Heart metabolites in FVB/N mice after two weeks of sorafenib versus vehicle, by GC-MS

FVB/N mice received sorafenib at 30 mg/kg or a PBS vehicle daily for two weeks, after which hearts were flash-frozen and analysed by non-targeted gas chromatography–mass spectrometry. Sorafenib is a multi-kinase inhibitor (targeting RAF kinases and the VEGF and PDGF receptors) used against liver, kidney and thyroid cancers, and it can cause cardiac dysfunction. In this study the treated mice developed systolic dysfunction on echocardiography.

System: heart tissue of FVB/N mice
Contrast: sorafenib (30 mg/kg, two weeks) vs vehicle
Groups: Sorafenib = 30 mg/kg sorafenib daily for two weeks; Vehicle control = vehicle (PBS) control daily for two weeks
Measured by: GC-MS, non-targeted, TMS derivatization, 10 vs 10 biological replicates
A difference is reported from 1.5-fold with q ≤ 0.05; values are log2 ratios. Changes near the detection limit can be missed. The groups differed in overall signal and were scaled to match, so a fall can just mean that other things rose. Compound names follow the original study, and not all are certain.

Of 75 compounds tested, 2 were higher and 4 lower in “Sorafenib” than in “Vehicle control”.

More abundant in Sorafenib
Glutamine: +2.6, 9/10 agree, q=0.03; Creatinine: +0.8, 10/10 agree, q=0.01.

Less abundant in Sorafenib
Phosphoethanolamine: -3.2, 10/10 agree, q=8e-08; Inositol 2-phosphate: -1.9, 10/10 agree, q=0.009; Hypotaurine: -1.4, 10/10 agree, q=5e-05; AMP: -0.6, 9/10 agree, q=0.03.

Hypotaurine, the precursor of taurine, is lower in sorafenib-treated hearts, in line with a disturbance of taurine/hypotaurine metabolism. Phosphoethanolamine, an intermediate in phosphatidylethanolamine synthesis, shows the largest drop. Glutamine is partly converted to pyroglutamate during GC-MS derivatization, so its measured fold change should be read with some caution.